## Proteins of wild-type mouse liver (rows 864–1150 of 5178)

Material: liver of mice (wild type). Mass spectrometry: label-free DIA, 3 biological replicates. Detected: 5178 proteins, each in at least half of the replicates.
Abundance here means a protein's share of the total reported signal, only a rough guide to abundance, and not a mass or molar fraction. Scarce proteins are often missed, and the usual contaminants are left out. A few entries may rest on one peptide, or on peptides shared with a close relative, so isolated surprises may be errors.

- Srsf1 Serine/arginine-rich splicing factor 1 [Q6PDM2]	0.016%
- Ttc38 Tetratricopeptide repeat protein 38 [A3KMP2]	0.016%
- Arpc2 Actin-related protein 2/3 complex subunit 2 [Q9CVB6]	0.016%
- Pgd 6-phosphogluconate dehydrogenase, decarboxylating [Q9DCD0]	0.016%
- Cct2 T-complex protein 1 subunit beta [P80314]	0.016%
- Lrpprc Leucine-rich PPR motif-containing protein, mitochondrial [Q6PB66]	0.016%
- Ido2 Indoleamine 2,3-dioxygenase 2 [Q8R0V5]	0.016%
- Bbox1 Gamma-butyrobetaine dioxygenase [Q924Y0]	0.016%
- Hnrnpd Heterogeneous nuclear ribonucleoprotein D0 [Q60668]	0.016%
- Xdh Xanthine dehydrogenase/oxidase [Q00519]	0.016%
- Lmna Prelamin-A/C [P48678]	0.016%
- Ddah1 N(G),N(G)-dimethylarginine dimethylaminohydrolase 1 [Q9CWS0]	0.016%
- Apoa1 Apolipoprotein A-I [Q00623]	0.016%
- Psmc5 26S proteasome regulatory subunit 8 [P62196]	0.016%
- Slco1a6/Slco1a1 Solute carrier organic anion transporter family member 1A6 [Q99J94]	0.016%
- Psma3 Proteasome subunit alpha type-3 [O70435]	0.016%
- Thrsp Thyroid hormone-inducible hepatic protein [Q62264]	0.016%
- Dhfr Dihydrofolate reductase [P00375]	0.016%
- Gstm4 Glutathione S-transferase Mu 4 [Q8R5I6]	0.016%
- Mtdh Protein LYRIC [Q80WJ7]	0.016%
- Mtco1 Cytochrome c oxidase subunit 1 [P00397]	0.016%
- Has1 Hyaluronan synthase 1 [Q61647]	0.016%
- Pzp Pregnancy zone protein [Q61838]	0.016%
- Mogs Mannosyl-oligosaccharide glucosidase [Q80UM7]	0.016%
- Bpnt1 3'(2'),5'-bisphosphate nucleotidase 1 [Q9Z0S1]	0.016%
- Ufm1 Ubiquitin-fold modifier 1 [P61961]	0.016%
- Uqcr10 Cytochrome b-c1 complex subunit 9 [Q8R1I1]	0.016%
- Pm20d1 N-fatty-acyl-amino acid synthase/hydrolase PM20D1 [Q8C165]	0.016%
- Ap2a2 AP-2 complex subunit alpha-2 [P17427]	0.016%
- Txnl1 Thioredoxin-like protein 1 [Q8CDN6]	0.016%
- Manf Mesencephalic astrocyte-derived neurotrophic factor [Q9CXI5]	0.016%
- Pcbp2 Poly(rC)-binding protein 2 [Q61990]	0.016%
- Tm7sf2 Delta(14)-sterol reductase TM7SF2 [Q71KT5]	0.016%
- St13 Hsc70-interacting protein [Q99L47]	0.015%
- Gale UDP-glucose 4-epimerase [Q8R059]	0.015%
- Vars1 Valine--tRNA ligase [Q9Z1Q9]	0.015%
- Ndufc2 NADH dehydrogenase [ubiquinone] 1 subunit C2 [Q9CQ54]	0.015%
- Ube2v1/Ube2v2 Ubiquitin-conjugating enzyme E2 variant 1 [Q9CZY3]	0.015%
- Gldc Glycine dehydrogenase (decarboxylating), mitochondrial [Q91W43]	0.015%
- Hspa4 Heat shock 70 kDa protein 4 [Q61316]	0.015%
- Ndufa11 NADH dehydrogenase [ubiquinone] 1 alpha subcomplex subunit 11 [Q9D8B4]	0.015%
- Nit1 Deaminated glutathione amidase [Q8VDK1]	0.015%
- Psmb6 Proteasome subunit beta type-6 [Q60692]	0.015%
- Ndufa5 NADH dehydrogenase [ubiquinone] 1 alpha subcomplex subunit 5 [Q9CPP6]	0.015%
- Ppp2r1a Serine/threonine-protein phosphatase 2A 65 kDa regulatory subunit A alpha isoform [Q76MZ3]	0.015%
- Cndp2 Cytosolic non-specific dipeptidase [Q9D1A2]	0.015%
- Gss Glutathione synthetase [P51855]	0.015%
- Adck1 AarF domain-containing protein kinase 1 [Q9D0L4]	0.015%
- Aars1 Alanine--tRNA ligase, cytoplasmic [Q8BGQ7]	0.015%
- Hmgb1 High mobility group protein B1 [P63158]	0.015%
- Atox1 Copper transport protein ATOX1 [O08997]	0.015%
- Rhob/Rhoc/Rhoa Rho-related GTP-binding protein RhoB [P62746]	0.015%
- Ak4 Adenylate kinase 4, mitochondrial [Q9WUR9]	0.015%
- Cand1 Cullin-associated NEDD8-dissociated protein 1 [Q6ZQ38]	0.015%
- Ppp2cb/Ppp2ca Serine/threonine-protein phosphatase 2A catalytic subunit beta isoform [P62715]	0.015%
- Mccc2 Methylcrotonoyl-CoA carboxylase beta chain, mitochondrial [Q3ULD5]	0.015%
- Spcs2 Signal peptidase complex subunit 2 [Q9CYN2]	0.015%
- Tmed9 Transmembrane emp24 domain-containing protein 9 [Q99KF1]	0.015%
- Ybx1 Y-box-binding protein 1 [P62960]	0.015%
- Atp2a2 Sarcoplasmic/endoplasmic reticulum calcium ATPase 2 [O55143]	0.015%
- Plxnb2 Plexin-B2 [B2RXS4]	0.015%
- Mtnd5 NADH-ubiquinone oxidoreductase chain 5 [P03921]	0.015%
- Sec22b Vesicle-trafficking protein SEC22b [O08547]	0.015%
- Cap1 Adenylyl cyclase-associated protein 1 [P40124]	0.015%
- Pcyox1 Prenylcysteine oxidase 1 [Q9CQF9]	0.015%
- Ppid Peptidyl-prolyl cis-trans isomerase D [Q9CR16]	0.015%
- Entpd5 Ectonucleoside triphosphate diphosphohydrolase 5 [Q9WUZ9]	0.015%
- Arf6 ADP-ribosylation factor 6 [P62331]	0.014%
- Tmem30b/Tmem30a Cell cycle control protein 50B [Q8BHG3]	0.014%
- Fxyd1 Phospholemman [Q9Z239]	0.014%
- Gckr Glucokinase regulatory protein [Q91X44]	0.014%
- Psmd14 26S proteasome non-ATPase regulatory subunit 14 [O35593]	0.014%
- Capza2 F-actin-capping protein subunit alpha-2 [P47754]	0.014%
- Gstm7 Glutathione S-transferase Mu 7 [Q80W21]	0.014%
- Fggy FGGY carbohydrate kinase domain-containing protein [A2AJL3]	0.014%
- Srsf7 Serine/arginine-rich splicing factor 7 [Q8BL97]	0.014%
- Arfgap2 ADP-ribosylation factor GTPase-activating protein 2 [Q99K28]	0.014%
- Rad23b UV excision repair protein RAD23 homolog B [P54728]	0.014%
- Myh10/Myh9 Myosin-10 [Q61879]	0.014%
- Gnb4/Gnb1/Gnb2 Guanine nucleotide-binding protein subunit beta-4 [P29387]	0.014%
- Lmnb1/Lmnb2/Lmna Lamin-B1 [P14733]	0.014%
- Lonp2 Lon protease homolog 2, peroxisomal [Q9DBN5]	0.014%
- Elovl2 Very long chain fatty acid elongase 2 [Q9JLJ4]	0.014%
- Lasp1 LIM and SH3 domain protein 1 [Q61792]	0.014%
- Srsf5/Srsf6/Srsf4 Serine/arginine-rich splicing factor 5 [O35326]	0.014%
- Cyp4f14 Leukotriene-B4 omega-hydroxylase 3 [Q9EP75]	0.014%
- Tars3/Tars1 Threonine--tRNA ligase 2, cytoplasmic [Q8BLY2]	0.014%
- Flnb Filamin-B [Q80X90]	0.014%
- Ap2s1 AP-2 complex subunit sigma [P62743]	0.014%
- Ddx39a/Ddx39b ATP-dependent RNA helicase DDX39A [Q8VDW0]	0.014%
- Rab14 Ras-related protein Rab-14 [Q91V41]	0.014%
- Eif2s3x/Eif2s3y Eukaryotic translation initiation factor 2 subunit 3, X-linked [Q9Z0N1]	0.014%
- Mbl2 Mannose-binding protein C [P41317]	0.014%
- Rps29 Small ribosomal subunit protein uS14 [P62274]	0.014%
- Cnpy2 Protein canopy homolog 2 [Q9QXT0]	0.014%
- Anxa4 Annexin A4 [P97429]	0.014%
- Vapb/Vapa Vesicle-associated membrane protein-associated protein B [Q9QY76]	0.014%
- Gck Hexokinase-4 [P52792]	0.014%
- Cers2 Ceramide synthase 2 [Q924Z4]	0.014%
- Mecr Enoyl-[acyl-carrier-protein] reductase, mitochondrial [Q9DCS3]	0.014%
- Pdzk1 Na(+)/H(+) exchange regulatory cofactor NHE-RF3 [Q9JIL4]	0.014%
- Stat3 Signal transducer and activator of transcription 3 [P42227]	0.014%
- Dnaja1 DnaJ homolog subfamily A member 1 [P63037]	0.014%
- Usp5 Ubiquitin carboxyl-terminal hydrolase 5 [P56399]	0.014%
- Htatip2 Protein HTATIP2 [Q9Z2G9]	0.014%
- Hnrnpc Heterogeneous nuclear ribonucleoproteins C1/C2 [Q9Z204]	0.014%
- Fkbp3 Peptidyl-prolyl cis-trans isomerase FKBP3 [Q62446]	0.014%
- Vps35 Vacuolar protein sorting-associated protein 35 [Q9EQH3]	0.014%
- Glod4 Glyoxalase domain-containing protein 4 [Q9CPV4]	0.014%
- Fech Ferrochelatase, mitochondrial [P22315]	0.014%
- Psmd13 26S proteasome non-ATPase regulatory subunit 13 [Q9WVJ2]	0.014%
- Nampt Nicotinamide phosphoribosyltransferase [Q99KQ4]	0.014%
- Xylb Xylulose kinase [Q3TNA1]	0.013%
- Ddah2/Ddah1 Putative hydrolase DDAH2 [Q99LD8]	0.013%
- Clybl Citramalyl-CoA lyase, mitochondrial [Q8R4N0]	0.013%
- Gnb1/Gnb2 Guanine nucleotide-binding protein G(I)/G(S)/G(T) subunit beta-1 [P62874]	0.013%
- Egfr Epidermal growth factor receptor [Q01279]	0.013%
- Ndufa6 NADH dehydrogenase [ubiquinone] 1 alpha subcomplex subunit 6 [Q9CQZ5]	0.013%
- Gpd1l Glycerol-3-phosphate dehydrogenase 1-like protein [Q3ULJ0]	0.013%
- Tmem14c Transmembrane protein 14C [Q9CQN6]	0.013%
- Ubr4 E3 ubiquitin-protein ligase UBR4 [A2AN08]	0.013%
- Rdh11 Retinol dehydrogenase 11 [Q9QYF1]	0.013%
- Ttc39c Tetratricopeptide repeat protein 39C [Q8VE09]	0.013%
- Cyp51a1 Lanosterol 14-alpha demethylase [Q8K0C4]	0.013%
- Acbd5 Acyl-CoA-binding domain-containing protein 5 [Q5XG73]	0.013%
- Hprt1 Hypoxanthine-guanine phosphoribosyltransferase [P00493]	0.013%
- Rab10 Ras-related protein Rab-10 [P61027]	0.013%
- Eif2s2 Eukaryotic translation initiation factor 2 subunit 2 [Q99L45]	0.013%
- Dnajb11 DnaJ homolog subfamily B member 11 [Q99KV1]	0.013%
- Idh3a Isocitrate dehydrogenase [NAD] subunit alpha, mitochondrial [Q9D6R2]	0.013%
- Acsm3 Acyl-coenzyme A synthetase ACSM3, mitochondrial [Q3UNX5]	0.013%
- Snrpe Small nuclear ribonucleoprotein E [P62305]	0.013%
- Acot12 Acetyl-coenzyme A thioesterase [Q9DBK0]	0.013%
- Fabp4 Fatty acid-binding protein, adipocyte [P04117]	0.013%
- Myl6 Myosin light polypeptide 6 [Q60605]	0.013%
- Fkbp4 Peptidyl-prolyl cis-trans isomerase FKBP4 [P30416]	0.013%
- Snu13 NHP2-like protein 1 [Q9D0T1]	0.013%
- Acad10 Acyl-CoA dehydrogenase family member 10 [Q8K370]	0.013%
- Vkorc1 Vitamin K epoxide reductase complex subunit 1 [Q9CRC0]	0.013%
- Vwa8 von Willebrand factor A domain-containing protein 8 [Q8CC88]	0.013%
- Thnsl2 Threonine synthase-like 2 [Q80W22]	0.013%
- Rab5c/Rab5b/Rab5a Ras-related protein Rab-5C [P35278]	0.013%
- Adhfe1 Hydroxyacid-oxoacid transhydrogenase, mitochondrial [Q8R0N6]	0.013%
- Hp Haptoglobin [Q61646]	0.013%
- Auh Methylglutaconyl-CoA hydratase, mitochondrial [Q9JLZ3]	0.013%
- Pdxk Pyridoxal kinase [Q8K183]	0.013%
- Mvp Major vault protein [Q9EQK5]	0.013%
- Pafah1b1 Platelet-activating factor acetylhydrolase IB subunit beta [P63005]	0.013%
- Txndc5 Thioredoxin domain-containing protein 5 [Q91W90]	0.013%
- Mpdu1 Mannose-P-dolichol utilization defect 1 protein [Q9R0Q9]	0.013%
- Tmem33 Transmembrane protein 33 [Q9CR67]	0.013%
- Snw1 SNW domain-containing protein 1 [Q9CSN1]	0.013%
- Hykk Hydroxylysine kinase [Q5U5V2]	0.013%
- Pter N-acetyltaurine hydrolase [Q60866]	0.012%
- Fbl rRNA 2'-O-methyltransferase fibrillarin [P35550]	0.012%
- Lipa Lysosomal acid lipase/cholesteryl ester hydrolase [Q9Z0M5]	0.012%
- Psmd1 26S proteasome non-ATPase regulatory subunit 1 [Q3TXS7]	0.012%
- Cars1 Cysteine--tRNA ligase, cytoplasmic [Q9ER72]	0.012%
- Sec13 Protein SEC13 homolog [Q9D1M0]	0.012%
- Serpina1b Alpha-1-antitrypsin 1-2 [P22599]	0.012%
- Anxa7 Annexin A7 [Q07076]	0.012%
- Mavs Mitochondrial antiviral-signaling protein [Q8VCF0]	0.012%
- Eif3a Eukaryotic translation initiation factor 3 subunit A [P23116]	0.012%
- Ddi2 Protein DDI1 homolog 2 [A2ADY9]	0.012%
- Sec63 Translocation protein SEC63 homolog [Q8VHE0]	0.012%
- Psmb5 Proteasome subunit beta type-5 [O55234]	0.012%
- Eif2s1 Eukaryotic translation initiation factor 2 subunit 1 [Q6ZWX6]	0.012%
- Eif4h Eukaryotic translation initiation factor 4H [Q9WUK2]	0.012%
- H1-5 Histone H1.5 [P43276]	0.012%
- Carhsp1 Calcium-regulated heat stable protein 1 [Q9CR86]	0.012%
- Adi1 Acireductone dioxygenase [Q99JT9]	0.012%
- Hm13 Signal peptide peptidase [Q9D8V0]	0.012%
- Hdgf Hepatoma-derived growth factor [P51859]	0.012%
- Copb2 Coatomer subunit beta' [O55029]	0.012%
- Tmem115 Transmembrane protein 115 [Q9WUH1]	0.012%
- Farsb Phenylalanine--tRNA ligase beta subunit [Q9WUA2]	0.012%
- Acacb/Acaca Acetyl-CoA carboxylase 2 [E9Q4Z2]	0.012%
- Etf1 Eukaryotic peptide chain release factor subunit 1 [Q8BWY3]	0.012%
- Hpx Hemopexin [Q91X72]	0.012%
- Tpp2 Tripeptidyl-peptidase 2 [Q64514]	0.012%
- Rab2a Ras-related protein Rab-2A [P53994]	0.012%
- Ppif Peptidyl-prolyl cis-trans isomerase F, mitochondrial [Q99KR7]	0.012%
- Pura Transcriptional activator protein Pur-alpha [P42669]	0.012%
- Ap2m1 AP-2 complex subunit mu [P84091]	0.012%
- Eif6 Eukaryotic translation initiation factor 6 [O55135]	0.012%
- Gne Bifunctional UDP-N-acetylglucosamine 2-epimerase/N-acetylmannosamine kinase [Q91WG8]	0.012%
- Psmd11 26S proteasome non-ATPase regulatory subunit 11 [Q8BG32]	0.012%
- Ptbp2 Polypyrimidine tract-binding protein 2 [Q91Z31]	0.012%
- Psmd12 26S proteasome non-ATPase regulatory subunit 12 [Q9D8W5]	0.012%
- Endog Endonuclease G, mitochondrial [O08600]	0.012%
- Hsdl2 Hydroxysteroid dehydrogenase-like protein 2 [Q2TPA8]	0.012%
- Myh11/Myh14/Myh9 Myosin-11 [O08638]	0.012%
- Cpq Carboxypeptidase Q [Q9WVJ3]	0.012%
- H2-Q10/H2-D1/H2-K1 H-2 class I histocompatibility antigen, Q10 alpha chain [P01898]	0.012%
- Grpel1 GrpE protein homolog 1, mitochondrial [Q99LP6]	0.012%
- Rbp4 Retinol-binding protein 4 [Q00724]	0.012%
- Snrpd2 Small nuclear ribonucleoprotein Sm D2 [P62317]	0.012%
- Eif3b Eukaryotic translation initiation factor 3 subunit B [Q8JZQ9]	0.012%
- Gpd2 Glycerol-3-phosphate dehydrogenase, mitochondrial [Q64521]	0.012%
- Prep Prolyl endopeptidase [Q9QUR6]	0.012%
- Atic Bifunctional purine biosynthesis protein ATIC [Q9CWJ9]	0.012%
- Chchd3 MICOS complex subunit Mic19 [Q9CRB9]	0.012%
- Scrn2 Secernin-2 [Q8VCA8]	0.012%
- Rmdn3 Regulator of microtubule dynamics protein 3 [Q3UJU9]	0.012%
- Timm13 Mitochondrial import inner membrane translocase subunit Tim13 [P62075]	0.012%
- Tomm70 Mitochondrial import receptor subunit TOM70 [Q9CZW5]	0.012%
- Prps2/Prps1 Ribose-phosphate pyrophosphokinase 2 [Q9CS42]	0.012%
- Atp11c Phospholipid-transporting ATPase 11C [Q9QZW0]	0.012%
- Tmed2 Transmembrane emp24 domain-containing protein 2 [Q9R0Q3]	0.012%
- Preb Guanine nucleotide-exchange factor SEC12 [Q9WUQ2]	0.012%
- Nipsnap3b Protein NipSnap homolog 3B [Q9CQE1]	0.012%
- Sec24a Protein transport protein Sec24A [Q3U2P1]	0.012%
- Kpnb1 Importin subunit beta-1 [P70168]	0.012%
- Cttn Src substrate cortactin [Q60598]	0.012%
- Mal2 Protein MAL2 [Q8BI08]	0.012%
- Fkbp1a Peptidyl-prolyl cis-trans isomerase FKBP1A [P26883]	0.012%
- H2-K1 H-2 class I histocompatibility antigen, K-B alpha chain [P01901]	0.012%
- Apool MICOS complex subunit Mic27 [Q78IK4]	0.012%
- Hnrnpm Heterogeneous nuclear ribonucleoprotein M [Q9D0E1]	0.012%
- Kdm1a Lysine-specific histone demethylase 1A [Q6ZQ88]	0.012%
- Syncrip Heterogeneous nuclear ribonucleoprotein Q [Q7TMK9]	0.011%
- Vcl Vinculin [Q64727]	0.011%
- Blmh Bleomycin hydrolase [Q8R016]	0.011%
- Tbc1d17 TBC1 domain family member 17 [Q8BYH7]	0.011%
- Uso1 General vesicular transport factor p115 [Q9Z1Z0]	0.011%
- Hnrnpf Heterogeneous nuclear ribonucleoprotein F [Q9Z2X1]	0.011%
- Cfl2 Cofilin-2 [P45591]	0.011%
- Sec11a Signal peptidase complex catalytic subunit SEC11A [Q9R0P6]	0.011%
- G6pc1 Glucose-6-phosphatase catalytic subunit 1 [P35576]	0.011%
- Tardbp TAR DNA-binding protein 43 [Q921F2]	0.011%
- Rnpep Aminopeptidase B [Q8VCT3]	0.011%
- Ahsa1 Activator of 90 kDa heat shock protein ATPase homolog 1 [Q8BK64]	0.011%
- Erp29 Endoplasmic reticulum resident protein 29 [P57759]	0.011%
- Myh14 Myosin-14 [Q6URW6]	0.011%
- Apoo MICOS complex subunit Mic26 [Q9DCZ4]	0.011%
- Pxmp2 Peroxisomal membrane protein 2 [P42925]	0.011%
- Tdo2 Tryptophan 2,3-dioxygenase [P48776]	0.011%
- Ldlr Low-density lipoprotein receptor [P35951]	0.011%
- Chchd2 Coiled-coil-helix-coiled-coil-helix domain-containing protein 2 [Q9D1L0]	0.011%
- Mtx1 Metaxin-1 [P47802]	0.011%
- Gnb2 Guanine nucleotide-binding protein G(I)/G(S)/G(T) subunit beta-2 [P62880]	0.011%
- Psme2 Proteasome activator complex subunit 2 [P97372]	0.011%
- Kars1 Lysine--tRNA ligase [Q99MN1]	0.011%
- Dad1 Dolichyl-diphosphooligosaccharide--protein glycosyltransferase subunit DAD1 [P61804]	0.011%
- Prxl2a Peroxiredoxin-like 2A [Q9CYH2]	0.011%
- Ufd1 Ubiquitin recognition factor in ER-associated degradation protein 1 [P70362]	0.011%
- Tpm1 Tropomyosin alpha-1 chain [P58771]	0.011%
- Psmd7 26S proteasome non-ATPase regulatory subunit 7 [P26516]	0.011%
- Ufl1 E3 UFM1-protein ligase 1 [Q8CCJ3]	0.011%
- Serpina1e Alpha-1-antitrypsin 1-5 [Q00898]	0.011%
- Dhrs3 Short-chain dehydrogenase/reductase 3 [O88876]	0.011%
- Ddx1 ATP-dependent RNA helicase DDX1 [Q91VR5]	0.011%
- Pdcd6ip Programmed cell death 6-interacting protein [Q9WU78]	0.011%
- Abcb11 Bile salt export pump [Q9QY30]	0.011%
- Pcyt1a Choline-phosphate cytidylyltransferase A [P49586]	0.011%
- Grb7 Growth factor receptor-bound protein 7 [Q03160]	0.011%
- Ccs Copper chaperone for superoxide dismutase [Q9WU84]	0.011%
- Rtcb RNA-splicing ligase RtcB homolog [Q99LF4]	0.011%
- Timm44 Mitochondrial import inner membrane translocase subunit TIM44 [O35857]	0.011%
- Cdh2 Cadherin-2 [P15116]	0.011%
- Sfpq Splicing factor, proline- and glutamine-rich [Q8VIJ6]	0.011%
- Hyi Putative hydroxypyruvate isomerase [Q8R1F5]	0.011%
- Serpinc1 Antithrombin-III [P32261]	0.011%
- Acy1 Aminoacylase-1 [Q99JW2]	0.011%
- Ide Insulin-degrading enzyme [Q9JHR7]	0.011%
- Lactb Serine beta-lactamase-like protein LACTB, mitochondrial [Q9EP89]	0.011%
- Ppa2 Inorganic pyrophosphatase 2, mitochondrial [Q91VM9]	0.011%
- Dnaja2 DnaJ homolog subfamily A member 2 [Q9QYJ0]	0.011%
- Anp32b Acidic leucine-rich nuclear phosphoprotein 32 family member B [Q9EST5]	0.011%
- Eif3c Eukaryotic translation initiation factor 3 subunit C [Q8R1B4]	0.011%
- Psmd8 26S proteasome non-ATPase regulatory subunit 8 [Q9CX56]	0.011%
- Ddx39b Spliceosome RNA helicase Ddx39b [Q9Z1N5]	0.011%
- A1cf/Rbm47 APOBEC1 complementation factor [Q5YD48]	0.011%
- Map2k1 Dual specificity mitogen-activated protein kinase kinase 1 [P31938]	0.011%
- Pdap1 28 kDa heat- and acid-stable phosphoprotein [Q3UHX2]	0.011%
- Atp1b3 Sodium/potassium-transporting ATPase subunit beta-3 [P97370]	0.011%
- Ola1 Obg-like ATPase 1 [Q9CZ30]	0.011%
- Elavl1 ELAV-like protein 1 [P70372]	0.011%
- Nsf Vesicle-fusing ATPase [P46460]	0.011%
- Txndc17 Thioredoxin domain-containing protein 17 [Q9CQM5]	0.011%
- Sptan1 Spectrin alpha chain, non-erythrocytic 1 [P16546]	0.011%
- Itgb1 Integrin beta-1 [P09055]	0.011%
- Cmas N-acylneuraminate cytidylyltransferase [Q99KK2]	0.01%
- Aprt Adenine phosphoribosyltransferase [P08030]	0.01%
- Atad3a ATPase family AAA domain-containing protein 3A [Q925I1]	0.01%
- Tmed5 Transmembrane emp24 domain-containing protein 5 [Q9CXE7]	0.01%
- Ndufb8 NADH dehydrogenase [ubiquinone] 1 beta subcomplex subunit 8, mitochondrial [Q9D6J5]	0.01%